Proximity partners of wild-type RAF1-TurboID versus GFP-TurboID in human cells in full medium

RAF1 (C-RAF) is a kinase in the MAPK/ERK pathway that is activated by RAS and phosphorylates MEK1 and MEK2. Human cultured cells expressed doxycycline-inducible wild-type RAF1 fused to the promiscuous biotin ligase TurboID, titrated to near-endogenous levels, and were grown in full medium. After a 15-minute biotin pulse, biotinylated proteins were captured on streptavidin and compared with those labelled by a GFP-TurboID control.

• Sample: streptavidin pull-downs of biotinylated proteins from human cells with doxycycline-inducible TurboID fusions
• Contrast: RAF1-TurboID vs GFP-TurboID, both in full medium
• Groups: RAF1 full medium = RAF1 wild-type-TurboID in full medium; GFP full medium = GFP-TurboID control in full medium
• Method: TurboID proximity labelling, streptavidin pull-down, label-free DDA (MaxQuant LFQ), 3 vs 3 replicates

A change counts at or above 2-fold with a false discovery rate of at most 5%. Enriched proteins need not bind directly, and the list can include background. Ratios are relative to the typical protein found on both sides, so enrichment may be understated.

Of 2510 proteins tested, 59 were enriched.

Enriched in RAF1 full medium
gene name	fold
RAF1	11x
YWHAH	7.5x
CDC37	5.6x
YWHAB	5.2x
AIP	5x
LYPLA2	4.8x
YWHAE	4.6x
MAP2K2	4.3x
MAP2K1	4.1x
YEATS2	4x
YWHAZ	3.9x
PTCD3	3.4x
TTC9C	3.4x
MRPS35	3.3x
TTC4	3.3x
STAT2	3.2x
YWHAG	3.1x
MRPS27	3.1x
MRPS28	2.9x
MRPS25	2.9x
GRK2	2.8x
MRPS34	2.8x
DENND4C	2.7x
ANKRD27	2.7x
MRPS22	2.6x
MRPS23	2.6x
PIK3R2	2.6x
DNAJC12	2.6x
METTL13	2.4x
FKBP4	2.4x
SAV1	2.4x
MRPS6	2.4x
GLMN	2.4x
IFT172	2.4x
PFAS	2.3x
SIK2	2.3x
GRB10	2.3x
NUBP2	2.2x
MRPS31	2.2x
MADD	2.2x
FIGNL1	2.2x
MRPS26	2.2x
PEX1	2.2x
CDC25C	2.2x
MDN1	2.1x
ABRAXAS2	2.1x
RADX	2.1x
ECT2	2.1x
FTSJ1	2.1x
ILK	2.1x
NUP155	2.1x
KAT14	2.1x
NDRG3	2x
STRIP1	2x
CEP95	2x
MTMR1	2x
BABAM2	2x

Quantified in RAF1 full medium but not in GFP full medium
symbol	replicates detected
REXO2	3/3
WDR76	3/3

Besides RAF1 itself, the enriched proteins include five 14-3-3 isoforms, MEK1 and MEK2, and HSP90 co-chaperones such as CDC37, AIP and TTC4. The 14-3-3 proteins, MEK1/2 and CDC37 are long-known RAF partners. Several small-subunit mitochondrial ribosomal proteins are also enriched. Proximity labelling reports neighbourhood, not necessarily direct binding.